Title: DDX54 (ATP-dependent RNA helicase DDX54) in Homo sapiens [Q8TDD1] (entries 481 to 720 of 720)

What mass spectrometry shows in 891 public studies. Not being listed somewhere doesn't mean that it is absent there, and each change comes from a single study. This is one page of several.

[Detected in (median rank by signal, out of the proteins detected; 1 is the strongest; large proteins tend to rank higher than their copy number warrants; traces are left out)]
* head and neck squamous cell carcinoma tumor; #4000 of 9200 (1 study)
* NT2-D1 cells; #2900 of 4800 (1 study)
* coronary artery smooth muscle cells; #2700 of 4000 (1 study)
* pancreatic duct-like organoids; #3000 of 5000 (2 studies, 2500 to 3500)
* brain microvascular endothelial cells; #3100 of 5300 (3 studies, 2900 to 4100)
* CD34+ bone marrow cells; #2700 of 4100 (1 study)
* iPSC-derived cardioids; #2900 of 4600 (1 study)
* vertebra bone marrow; #3200 of 5400 (1 study)
* cultured adipocytes; #3300 of 6000 (1 study)
* oral squamous cell carcinoma; #2900 of 4600 (1 study)
* iPSC-derived astrocytes; #3600 of 6800 (4 studies, 3100 to 3800)
* exocrine pancreas parenchyma; #3400 of 5900 (1 study)
* double-positive cells; #3400 of 5800 (1 study)
* SK-N-SH cells (Homo sapiens with Severe acute respiratory syndrome coronavirus 2); #3000 of 4600 (1 study)
* synovial membrane; #3800 of 7000 (1 study)
* intracellular in epithelial cells (Pseudomonas aeruginosa with Homo sapiens); #2900 of 4200 (1 study)
* induced hepatocytes; #3500 of 5900 (1 study)
* KGN cells; #3100 of 4600 (2 studies, 2800 to 3400)
* tonsil; #3300 of 5000 (1 study)
* kidney tubules; #3300 of 5000 (1 study)
* coronary artery endothelial cells; #3200 of 4800 (1 study)
* testis; #3500 of 5700 (1 study)
* CD4+ CAR-T cells; #3300 of 5100 (1 study)
* neurons; #3600 of 5800 (1 study)
* colon; #3600 of 5600 (2 studies, 2400 to 4700)
* synovial fibroblasts; #3700 of 6000 (1 study)
* pelvis bone marrow; #3600 of 5500 (1 study)
* liver spheroids; #3700 of 5900 (1 study)
* cardiac organoids; #4000 of 6600 (1 study)
* kidney; #3900 of 6400 (1 study)
* CD4+CCR6- T cells; #3500 of 5000 (1 study)
* choroid plexus organoids; #3900 of 6300 (1 study)
* LX-2 cells; #4200 of 7300 (2 studies, 3800 to 4700)
* placenta barrier model; #4200 of 7000 (1 study)
* liver metastasis; #4200 of 7000 (1 study)
* pancreatic stroma; #3700 of 5300 (1 study)
* cerebral organoids; #3900 of 6100 (5 studies, 2200 to 4300)
* craniopharyngioma; #3700 of 5300 (1 study)
* prostate cancer organoids; #4300 of 7100 (1 study)
* mesangial cells; #4300 of 6800 (1 study)
* pleura; #3900 of 5500 (1 study)
* vertebra; #3900 of 5700 (1 study)
* liver; #4300 of 6600 (2 studies, 3600 to 4900)
* kidney tubulointerstitium; #4300 of 6800 (1 study)
* jejunal enteroids; #4300 of 6700 (1 study)
* microglia; #4500 of 7200 (1 study)
* articular chondrocytes; #4500 of 7200 (1 study)
* skin organoid epidermis; #4500 of 7100 (1 study)
* iPSC-derived dopaminergic neurons; #5700 of 8800 (1 study)

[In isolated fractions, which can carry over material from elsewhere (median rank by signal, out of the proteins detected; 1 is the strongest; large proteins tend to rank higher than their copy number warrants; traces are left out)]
* HEK293T cells, FUS droplets; #29 of 2400 (1 study)
* H1299 cells, nuclear inclusions; #180 of 3300 (1 study)
* Huh7 cells, nucleus; #210 of 4200 (1 study)
* HEK293T cells, polyG inclusions; #91 of 520 (1 study)
* HEK293 cells, soluble fraction; #320 of 4200 (1 study)
* fibroblasts, nucleus; #450 of 6600 (1 study)
* HEK293T cells, microsomes; #440 of 6400 (1 study)
* fibroblasts, nucleus (Homo sapiens with Murine respirovirus); #450 of 6600 (1 study)
* U2OS cells, microtubule-enriched residue; #320 of 2800 (1 study)
* RPE1 cells, chromatin; #440 of 4600 (1 study)
* foreskin fibroblasts, nucleus; #440 of 4500 (1 study)
* HEK293 cells, polysome fractions 11-20; #320 of 2300 (1 study)
* KOPN-8 cells, cell surface; #340 of 2100 (1 study)
* Huh7 cells, polysomes (Homo sapiens with Poliovirus); #230 of 990 (1 study)
* U2OS cells, chromatin; #450 of 3600 (2 studies, 280 to 620)
* HCT116 cells, nucleoli; #230 of 970 (1 study)
* HCT116 cells, nucleus; #470 of 3100 (4 studies, 260 to 640)
* HEK293 cells, Sarkosyl-soluble fraction; #490 of 3300 (1 study)
* Huh7 cells, polysomes; #270 of 990 (1 study)
* RS4;11 cells, cell surface; #480 of 2600 (1 study)
* Huh7 cells, polysomes (Homo sapiens with Zika virus); #290 of 960 (1 study)
* ARH-77 cells, cell surface; #480 of 2500 (1 study)
* KBM-7 cells, chromatin; #550 of 3200 (1 study)
* BEL-1 cells, cell surface; #480 of 2300 (1 study)
* naive pluripotent stem cells, chromatin; #800 of 5600 (1 study)
* U2OS cells, nucleus; #620 of 3100 (1 study)
* HEK293 cells, polysome fractions 9-10; #610 of 2900 (1 study)
* EBV B lymphoblastoid cells, cell surface; #610 of 2700 (1 study)
* AMO-1 cells, cell surface; #610 of 2600 (1 study)
* REH cells, cell surface; #600 of 2300 (1 study)
* PC-3 cells, membranes; #920 of 4600 (1 study)
* RPMI 8226 cells, cell surface; #800 of 3400 (1 study)
* SUP-B15 cells, cell surface; #680 of 2300 (1 study)
* HEK293F cells, nucleus; #1100 of 5100 (1 study)
* PNT2 cells, membranes; #840 of 3000 (1 study)
* pancreatic cancer cell lines, nucleus; #820 of 2800 (1 study)
* HEK293 cells, chromatin; #1000 of 4500 (1 study)
* HEK293 cells, nucleoplasm; #930 of 3400 (1 study)
* L363 cells, cell surface; #870 of 3000 (1 study)
* engineered vascular tissue, ECM-enriched extract (guanidine); #1500 of 7800 (1 study)
* MDA-MB-231 cells, nucleus; #1200 of 4600 (1 study)
* IMR-90 cells, insoluble fraction; #2000 of 7300 (1 study)

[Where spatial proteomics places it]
* nucleus; U2OS cells, NCI-H1568 cells, NCI-H1975 cells, NCI-H2009 cells, NCI-H727 cells, Flp-In 293 cells, SGBS adipocytes, SGBS preadipocytes, iNeurons, CFBE41o- cells
* nucleus, including nucleolus; HCC827 cells, MCF7 cells, NCI-H322 cells, U251 cells

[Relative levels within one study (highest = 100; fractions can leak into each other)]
* KOPN-8 cells cell surface 100, RS4;11 cells cell surface 67, BEL-1 cells cell surface 61, REH cells cell surface 53, down to BV-173 cells cell surface 32
* PLB-985 cells 100, KG-1 cells 92, Kasumi-1 cells 81, SIG-M5 cells 81, down to SET-2 cells 26
* G-361 cells 100, A375 cells 83, SK-MEL-3 cells 74, SH-4 cells 51, down to RPMI-7951 cells 43
* KYSE-270 cells 100, SU.86.86 cells 64, COR-L24 cells 27, TT cells 18
* PNT2 cells membranes 100, SK-BR-3 cells membranes 69, Caco-2 cells membranes 22
* induced pluripotent stem cells 100, iPSC-derived endothelial cells 18, HUVEC 12
* HCT116 cells 100, HEK293T cells 67, U2OS cells 55, RPE1 cells 49
* HuH-1 cells 100, PLC/PRF/5 cells 80, HLF cells 75, HuH-6 cells 75, down to SNU-387 cells 22
* BLM cells 100, SK-MEL-2 cells 99, MCF7 cells 89, A431 cells 89, down to NCI-H1975 cells 47
* SW1990 cells 100, Panc 10.05 cells 86, MIA PaCa-2 cells 72, AsPC-1 cells 68, down to HPAC cells 32
* HuH-1 cells 100, PLC/PRF/5 cells 80, Huh-6 cells 75, HLF cells 74, down to SNU-387 cells 22
* GIN28 cells 100, astrocytes 58, GIN8 cells 53, GIN31 cells 38
* CaOV3 cells 100, IGROV1 cells 71, ES-2 cells 63, JHOC-5 cells 61, down to KURAMOCHI cells 23
* fractions of HEK293T cells: microsomes 100, REEP5-positive ER membrane vesicles 48, whole 40
* fractions of HEK293T cells: SEC61b-positive ER membrane vesicles 100, microsomes 100, whole 39

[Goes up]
* ITM2B knockdown vs control [migrasomes purified from human 786-O renal carcinoma cells]: 2× (n=3)
* EBV infection (2 days) vs uninfected [primary B cells isolated from human peripheral blood and cultured]: 1.6× (n=3)
* EBV infection (4 days) vs uninfected [primary B cells isolated from human peripheral blood and cultured]: 1.6× (n=3)
* EBV infection (7 days) vs uninfected [primary B cells isolated from human peripheral blood and cultured]: 1.4× (n=3)
* alpha variant SARS-CoV-2 (7 days) vs not infected [human Calu-3 lung adenocarcinoma cells]: 1.5× (n=3)
* day 5 vs day 3 of doxycycline-induced NGN3 differentiation [human NGN3-inducible iPSC-derived neurons (NGN3m line) differentiated in culture]: 1.6× (n=3)
* hepatocellular carcinoma tumor vs adjacent non-tumor tissue [liver tissue from patients with hepatocellular carcinoma]: 2.2× (n=124)
* signet ring carcinoma cells vs non-cancerous epithelial cells [laser-microdissected cells from formalin-fixed prostate tissue of a patient with signet ring cell carcinoma]: 1.7× (n=3)
* 12 h after enzymatic dissociation vs undissociated monolayer [human induced pluripotent stem cell-derived retinal pigment epithelium monolayers]: 1.3× (n=3)
* 48 h after enzymatic dissociation vs undissociated monolayer [human induced pluripotent stem cell-derived retinal pigment epithelium monolayers]: 1.5× (n=3)
* TBXT-inhibiting DARPin D4 vs control DARPin E3_5, both with non-targeting sgRNA [human UM-Chor1 chordoma cells expressing Cas9]: 1.8× (n=3)
* TBXT-inhibiting DARPin D4 vs control DARPin E3_5, both with IGFBP3 knockout [human UM-Chor1 chordoma cells expressing Cas9]: 1.5× (n=3)

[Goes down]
* 24 h after induction vs uninduced, both DMSO vehicle [chromatin fraction of human BLaER1 cells]: 2.4× (n=3)
* novel reassortant OROV infection vs mock [brain organoids derived from human induced pluripotent stem cells]: 2.2× (n=3)
* BT-549 triple-negative breast cancer cells vs non-tumorigenic MCF-10A cells [human BT-549 breast cancer cells vs human MCF-10A breast epithelial cells]: 2.4× (n=9)
* hESC-macrophage engraftment vs no macrophages, day 3 [engineered cardiac microtissues from human embryonic stem cell-derived cardiomyocytes and fibroblasts]: 1.6× (n=7)
* day 43 vs day 0 of differentiation [human cerebral organoids derived from stem cells]: 1.8× (n=4)
* day 70 vs day 0 of differentiation [human cerebral organoids derived from stem cells]: 2.1× (n=4)
* day 120 vs day 0 of differentiation [human cerebral organoids derived from stem cells]: 2.2× (n=4)
* cortical organoids (IDMA medium) vs undifferentiated iPSCs [10-week cortical organoids differentiated from human induced pluripotent stem cells vs human induced pluripotent stem cells (UCLiOO017-A-1 line)]: 29× (n=3)
* conversion into adipocyte-like cells vs non-converted fibroblasts [normal human dermal fibroblasts cultured in vitro]: 6.5× (n=6)
* embryoid bodies vs iPSCs [embryoid bodies differentiated from human hi12 iPSCs vs human hi12 induced pluripotent stem cells]: 1.4× (n=3)
* orthochromatic stage vs polychromatophilic stage [FACS-sorted erythroid cells from in vitro differentiation of human CD34+ hematopoietic stem and progenitor cells]: 1.5× (n=4)
* doxycycline-induced EWSR1-FLI1 knockdown vs untreated [human EW-7 Ewing sarcoma cells with doxycycline-inducible EWSR1-FLI1 shRNA]: 1.6× (n=3)
* HSV-1 infection 36 h vs 0 h [human gingival fibroblasts cultured in vitro]: 1.5× (n=3)
* HSV-1 infection 48 h vs 0 h [human gingival fibroblasts cultured in vitro]: 1.6× (n=3)
* 5 µM FRB44 vs untreated [patient-derived GNS166 glioma stem cells cultured as adherent neural stem cell cultures]: 1.6× (n=4)
* gefitinib-resistant HCC827/GR vs parental HCC827 [human HCC827 lung adenocarcinoma cells]: 1.7× (n=3)
* doxycycline induction of GFP-TDP-43 wild type vs uninduced [human HEK-293 cells with a doxycycline-inducible GFP-TDP-43 wild type transgene]: 1.6× (n=4)
* ATPAF1, ATPAF2 and FMC1 triple knockout vs wild type [mitoplasts from human HEK293 cells]: 1.6× (n=2)
* chronic heat stress 39 °C for 4 days vs 37 °C, Hsp90α knockout [human HEK293T cells]: 1.9× (n=3)
* chronic heat stress 39 °C for 4 days vs 37 °C, Hsp90β knockout [human HEK293T cells]: 1.8× (n=3)
* cysteine-free medium vs complete medium (24 h) [human HEK293T cells]: 1.7× (n=4)
* 14 days on 3D PDMS scaffolds vs day 0 [CD34-positive hematopoietic stem cells from mobilized peripheral blood of healthy donors, expanded in vitro]: 1.6× (n=4)
* day 11 vs day 7 of culture [human hematopoietic stem cells cultured ex vivo]: 2.6× (n=4)
* MVA infection (8 h) vs mock-infected [human HFFF-TERT telomerase-immortalised foreskin fibroblasts]: 2.4× (n=2)
* MVA infection (12 h) vs mock-infected [human HFFF-TERT telomerase-immortalised foreskin fibroblasts]: 4.4× (n=2)
* MVA infection (18 h) vs mock-infected [human HFFF-TERT telomerase-immortalised foreskin fibroblasts]: 3.6× (n=2)
* poliovirus (4 h) vs mock [polysomes isolated from human Huh7 cells]: 3.1× (n=3)
* Zika virus infection vs mock, in empty-vector control cells [human Huh7.5 hepatoma cells transduced with lentivirus]: 2.1× (n=4)
* day 7 vs day 0 of differentiation [human imBMEP-A immortalized bone marrow erythroid progenitor cells]: 2.3× (n=8)
* induced hepatocytes vs iPSCs, both control [induced hepatocytes differentiated from human iPSCs in culture vs human induced pluripotent stem cells]: 1.5× (n=5)
* Ngn2-induced neurons (18 days) vs hiPSCs [human hiPSC-derived Ngn2-induced neurons vs human hiPSCs]: 2.7× (n=2)
* day 1 vs day 0 of neuronal differentiation [H9 human embryonic stem cells differentiating into induced neurons by NGN2 induction]: 1.5× (n=2)
* day 2 vs day 0 of neuronal differentiation [H9 human embryonic stem cells differentiating into induced neurons by NGN2 induction]: 2.2× (n=2)
* day 4 vs day 0 of neuronal differentiation [H9 human embryonic stem cells differentiating into induced neurons by NGN2 induction]: 2.5× (n=2)
* day 6 vs day 0 of neuronal differentiation [H9 human embryonic stem cells differentiating into induced neurons by NGN2 induction]: 2.9× (n=2); this study has 3 more such comparisons
* 9 days of differentiation vs undifferentiated iPSCs [human iPSC-derived NGN2-induced glial-free excitatory neurons (igNeurons) differentiated from iPSCs]: 6.7× (n=3)
* day 40 neurons vs undifferentiated iPSCs [human iPSC-derived NGN2-induced glial-free excitatory neurons (igNeurons) differentiated from iPSCs]: quantified only in iPSC day 0 (n=3)
* day 7 of neuronal induction vs undifferentiated iPSCs [human iPSC-derived cells carrying doxycycline-inducible NGN2, cultured feeder-free]: 2.9× (n=3)
* day 14 of neuronal induction vs undifferentiated iPSCs [human iPSC-derived cells carrying doxycycline-inducible NGN2, cultured feeder-free]: 3× (n=3)
* iPSC 201B7 vs parental dermal fibroblasts [human induced pluripotent stem cells 201B7 vs human dermal fibroblasts HDF1388 in culture]: 2.3× (n=3)
* day 60 vs day 5 of maturation, wild type [human iPSC-derived cardiomyocytes]: 3.8× (n=3)
* day 60 vs day 5 of maturation, cTnC D65A mutant [human iPSC-derived cardiomyocytes]: 3.8× (n=3)
* iPSC-derived endothelial cells (day 21) vs undifferentiated iPSCs [human iPSC-derived endothelial cells vs human induced pluripotent stem cells]: 3.8× (n=3)
* day 17 of differentiation vs day 0 [human induced pluripotent stem cells differentiated into keratinocytes in culture]: 2.6× (n=5)
* day 7 of neuronal differentiation vs undifferentiated iPSCs [human KOLF2.1J iPSCs differentiated into neurons in culture]: 2.5× (n=5)
* day 10 of neuronal differentiation vs undifferentiated iPSCs [human KOLF2.1J iPSCs differentiated into neurons in culture]: 3.9× (n=5)
* day 14 of neuronal differentiation vs undifferentiated iPSCs [human KOLF2.1J iPSCs differentiated into neurons in culture]: 5.1× (n=5)
* day 21 of neuronal differentiation vs undifferentiated iPSCs [human KOLF2.1J iPSCs differentiated into neurons in culture]: 4.6× (n=5)
* day 28 of neuronal differentiation vs undifferentiated iPSCs [human KOLF2.1J iPSCs differentiated into neurons in culture]: 5.1× (n=5)
* day 1 vs day 0 of doxycycline-induced NGN3 differentiation [human NGN3-inducible iPSC-derived neurons (NGN3m line) differentiated in culture]: 1.8× (n=3)
* day 3 vs day 0 of doxycycline-induced NGN3 differentiation [human NGN3-inducible iPSC-derived neurons (NGN3m line) differentiated in culture]: 2.1× (n=3)
* CTL019 CAR-T cells (3 days) vs no CAR-T cells, non-targeting control [human JeKo-1 mantle cell lymphoma cells with CRISPR activation]: 1.5× (n=3)
* day 15 of differentiation vs day 0, wild type [human LUHMES cells differentiated towards neurons in culture]: 3.9× (n=3)
* long-term estrogen deprivation vs parental regular medium [human MCF7 breast cancer cells]: 1.6× (n=3)
* cisplatin-resistant vs cisplatin-sensitive [human MDA-MB-231 triple-negative breast cancer cells]: 1.7× (n=3)
* palbociclib (7 days) vs DMSO, in serum-containing medium [human MDA-MB-231 breast cancer cells]: 1.9× (n=2)
* palbociclib (7 days) vs DMSO, serum-free medium for the last 24 h [human MDA-MB-231 breast cancer cells]: 1.6× (n=3)
* actinomycin D (18 h) vs untreated [human MDA-MB-231 breast cancer cells]: 2.3× (n=5)
* BMH-21 (18 h) vs untreated [human MDA-MB-231 breast cancer cells]: 2× (n=5)
* MDA-MB-231 triple-negative breast cancer cells vs non-tumorigenic MCF-10A cells [human MDA-MB-231 breast cancer cells vs human MCF-10A breast epithelial cells]: 2.1× (n=9)
* radioresistant vs parental (radiosensitive) [human MDA-MB-231 triple-negative breast cancer cells]: 2.6× (n=3)
* ONECUT2 induction with doxycycline vs uninduced [human NCI-H510 small cell lung cancer cells with doxycycline-inducible ONECUT2]: 1.6× (n=4)
* day 21 neural stem cells vs day 0 iPSCs [3D neural stem cell spheroids derived from human SBAD2 iPSCs by neural induction vs human SBAD2 induced pluripotent stem cells]: quantified only in hiPSC D0 (n=5)
* wheldone (1 µM, 24 h) vs DMSO [human OV231 ovarian cancer cells]: 1.6× (n=3)
* 5 uM brequinar (24 h) vs DMSO [human PaTu-8902 pancreatic cancer cells]: 1.7× (n=3)
* 500 nM brequinar (7 days) vs DMSO [human PaTu-8902 pancreatic cancer cells]: 2.3× (n=3)
* 5 uM brequinar (7 days) vs DMSO [human PaTu-8902 pancreatic cancer cells]: 5.9× (n=3)
* 5 uM brequinar (24 h) vs DMSO [human PaTu-8988T pancreatic cancer cells]: 1.4× (n=3)
* hypoxia (1% O2, 24 h) vs normoxia (20% O2, 24 h) [primary proximal tubular epithelial cells cultured from human kidney]: 1.3× (n=3)
* STAU1 knockdown vs control [human RD embryonal rhabdomyosarcoma cells]: 2.2× (n=3)
* day 3 vs day 0 of neuronal induction, 2D culture [human ReNcell neural stem cells differentiated into neurons]: 1.5× (n=2)
* day 8 vs day 0 of neuronal induction, 2D culture [human ReNcell neural stem cells differentiated into neurons]: 1.9× (n=2)
* day 18 vs day 0 of neuronal induction, 2D culture [human ReNcell neural stem cells differentiated into neurons]: 1.7× (n=2)
* day 3 vs day 0 of neuronal induction, 3D culture [human ReNcell neural stem cells differentiated into neurons]: 1.5× (n=2); this study has 2 more such comparisons
* palbociclib 6 days vs 2 days [human RPE1 cells arrested in G1 with palbociclib]: 1.4× (n=3)
* palbociclib alone (enlarged) vs palbociclib plus Torin1 for 6 days [human RPE1 cells arrested in G1 with palbociclib]: 1.4× (n=3)
* 6 h recovery vs no recovery after 1.75 mM formaldehyde, wild type [DNA-cross-linked proteins purified (PxP) from human RPE1 cells]: 4.1× (n=3)
* 8 days vs 0 min of differentiation [human pluripotent stem cells differentiating into cerebral organoids]: 1.4× (n=4)
* hypoxia vs normoxia, both at pH 6.4 [human SW1222 colorectal cancer cells]: 1.7× (n=3)
* oxaliplatin vs untreated, both with OGT knockdown [human SW620 colorectal cancer cells]: quantified only in siOGT (n=3)
* PMA-differentiated M0 macrophages vs undifferentiated THP-1 monocytes [PMA-differentiated human THP-1 macrophages vs human THP-1 cells]: 1.5× (n=3)
* DON vs untreated [human U937 promonocytic cells]: 1.7× (n=3)
* DON plus prostratin vs untreated [human U937 promonocytic cells]: 1.9× (n=3)

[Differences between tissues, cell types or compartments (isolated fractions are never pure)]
* embryonal carcinoma cells vs foreskin fibroblasts [Homo sapiens]: quantified only in EC cells (n=3)
* nucleus vs cytosol, resting cells [Homo sapiens CD4+ T cells]: 5× higher (n=3)
* nucleus vs cytoplasm in mock-infected cells [Homo sapiens cultured cells]: 75× higher (n=4)
* FOXJ1-positive vs FOXJ1-negative epithelium [laser-microdissected epithelial cells from human fallopian tube lesions and high-grade serous carcinoma]: 1.9× lower (n=25)
* fibroblasts vs iPSCs [Homo sapiens]: 1.5× lower (n=3)
* nuclear vs cytoplasmic fraction, mock-infected [Homo sapiens foreskin fibroblasts]: 8× higher (n=3)
* nuclear fraction vs cytoplasmic fraction [Homo sapiens HEK293F cells]: 10× higher (n=4)
* microsomes vs cell lysate [human HEK293T cells expressing cleavable epitope-tagged REEP5]: 2.4× higher (n=3)
* microsomes vs cell lysate [human HEK293T cells expressing cleavable epitope-tagged SEC61b]: 2.5× higher (n=3)
* HepG2 cells vs PH5CH hepatocytes [Homo sapiens]: 1.7× higher (n=3)
* HLE cells vs PH5CH hepatocytes [Homo sapiens]: 1.7× higher (n=3)
* HT-29 cells vs iPSCs [Homo sapiens]: 1.3× lower (n=3)
* HUVECs vs iPSCs [Homo sapiens]: 5.1× lower (n=3)
* KURAMOCHI vs OVSAHO cells [Homo sapiens]: 2.5× lower (n=6)
* KURAMOCHI vs NIHOVCAR3 cells [Homo sapiens]: 2.2× lower (n=6)
* KURAMOCHI vs CAOV3 cells [Homo sapiens]: 4.3× lower (n=6)
* hSYN1::dTomato+ neurons vs SOX2::EGFP+ progenitors at day 40 [Homo sapiens]: 1.7× lower (n=3)
* hSYN1::dTomato+ neurons vs SOX2::EGFP+ progenitors at day 60 [Homo sapiens]: 1.7× lower (n=3)
* hSYN1::dTomato+ neurons vs SOX2::EGFP+ progenitors at day 90 [Homo sapiens]: 1.3× lower (n=3)
* islets vs exocrine tissue, non-pregnant [Homo sapiens]: 1.6× lower (n=6)

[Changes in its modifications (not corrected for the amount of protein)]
* K532 acetylation (Q8TDD1): MS-275 (3 µM, 24 h) vs untreated [human HAP1 cells]: 1.9× higher (n=3)
* S39 and/or S41 phosphorylation (Q8TDD1): okadaic acid vs untreated [human retinal pigment epithelial cells]: 1.5× lower (n=3)
* S644 phosphorylation (Q8TDD1): hypoxia and glucose deprivation vs normoxia and glucose-replete [human T24 bladder cancer cells]: 2.8× higher (n=3)
* S75 phosphorylation (Q8TDD1): long-term oestrogen deprivation (LTED) vs estradiol-supplemented wild type [human MCF7 breast cancer cells]: 2.7× lower (n=3)
* S75 phosphorylation (Q8TDD1): cisplatin for 24 h vs untreated, V5 control cells [human OVCAR5 ovarian cancer cells]: 1.7× lower (n=4)
* S75 phosphorylation (Q8TDD1): differentiated adipocytes (solvent) vs preadipocytes [differentiated human SGBS adipocytes at day 12 vs human SGBS preadipocytes]: 2× higher (n=4)
* S75 phosphorylation (Q8TDD1): 10 µM L41 (72 h) vs untreated [human U251 glioblastoma cells]: 1.5× lower (n=4)
* S782 phosphorylation (Q8TDD1): CT45 siRNA vs control siRNA, carboplatin [human 59M ovarian cancer cells]: 1.7× lower (n=4)
* S782 phosphorylation (Q8TDD1): 30 min anti-IgM stimulation vs unstimulated, both with DMSO solvent [human BL-2 Burkitt lymphoma cells]: 1.3× lower (n=2)
* S782 phosphorylation (Q8TDD1): lapatinib (24 h) vs DMSO [human OE19 oesophageal adenocarcinoma cells]: 1.9× higher (n=3)
* S782 phosphorylation (Q8TDD1): okadaic acid vs untreated [human retinal pigment epithelial cells]: 1.4× lower (n=3)
* S782 phosphorylation (Q8TDD1): 4 days vs 0 min of differentiation [human pluripotent stem cells differentiating into cerebral organoids]: 1.5× lower (n=4)
* S782 phosphorylation (Q8TDD1): 8 days vs 0 min of differentiation [human pluripotent stem cells differentiating into cerebral organoids]: 1.5× lower (n=4)
* S788 phosphorylation (Q8TDD1): 8 days vs 0 min of differentiation [human pluripotent stem cells differentiating into cerebral organoids]: 1.5× lower (n=4)
* S95 phosphorylation (Q8TDD1): vvDD-IL2 vaccinia virus infection vs mock [human PANC-1 pancreatic carcinoma cells]: 1.7× lower (n=4)
* T814 phosphorylation (Q8TDD1): MRTX1257 (24 h) vs DMSO [human NCI-H358 lung cancer cells]: 1.5× lower (n=4)
* T814 phosphorylation (Q8TDD1): MRTX1257 (24 h) vs DMSO [human MIA PaCa-2 pancreatic cancer cells]: 3.1× lower (n=4)